S160del versus wild-type human IMPDH2 in whole Xenopus tropicalis tadpoles (HILIC negative mode)

Xenopus tropicalis embryos were injected at the two-cell stage with mRNA encoding either wild-type human IMPDH2 or its S160del gain-of-function variant, and whole tadpoles were collected at stage 41. IMPDH2 controls entry of IMP into guanine nucleotide synthesis. Comparing the two injected groups isolates the effect of the variant.

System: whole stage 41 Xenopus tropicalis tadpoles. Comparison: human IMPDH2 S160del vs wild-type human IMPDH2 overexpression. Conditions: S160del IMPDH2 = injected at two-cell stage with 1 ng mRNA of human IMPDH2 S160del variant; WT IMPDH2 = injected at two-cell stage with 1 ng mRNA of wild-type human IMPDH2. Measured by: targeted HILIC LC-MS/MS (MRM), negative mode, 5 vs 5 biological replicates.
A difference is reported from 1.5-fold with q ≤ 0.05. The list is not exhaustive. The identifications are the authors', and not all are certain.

Of 75 compounds tested, 16 were higher and 6 lower in “S160del IMPDH2” than in “WT IMPDH2”.

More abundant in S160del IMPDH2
- Uric acid: 6.8x, 5/5 agree
- 2-Hydroxyisobutyric acid or 2-Hydroxybutyric acid: 4.1x, 5/5 agree
- Xanthosine: 3.2x, 5/5 agree
- Xanthine: 3.1x, 5/5 agree
- 2-Oxoglutaric acid: 2.9x, 5/5 agree
- Sorbitol: 2.5x, 5/5 agree
- Homogentisic acid: 2.4x, 5/5 agree
- Orotic acid: 2.2x, 5/5 agree
- N-Acetylglutamic acid: 2.1x, 5/5 agree
- Citrulline: 2x, 5/5 agree
- Glucose: 1.9x, 5/5 agree
- 2-Aminoadipic acid: 1.7x, 5/5 agree
- N-Acetylglycine: 1.7x, 5/5 agree
- Xanthurenic acid: 1.6x, 5/5 agree
- N-Acetylglutamine: 1.6x, 5/5 agree
- N-Acetylserine: 1.5x, 5/5 agree

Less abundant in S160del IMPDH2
- N-Acetylaspartic acid: 1.9x, 5/5 agree
- UDP-Glucose: 1.8x, 5/5 agree
- Glutathione disulfide: 1.6x, 5/5 agree
- Biotin: 1.6x, 5/5 agree
- Phosphoethanolamine: 1.5x, 5/5 agree
- Glycerol 3-phosphate: 1.5x, 5/5 agree

Uric acid shows the largest increase, together with xanthosine and xanthine, all of which can arise from breakdown of XMP and guanine nucleotides. Several N-acetylated amino acids and 2-oxoglutarate are also higher, while N-acetylaspartate and UDP-glucose are lower.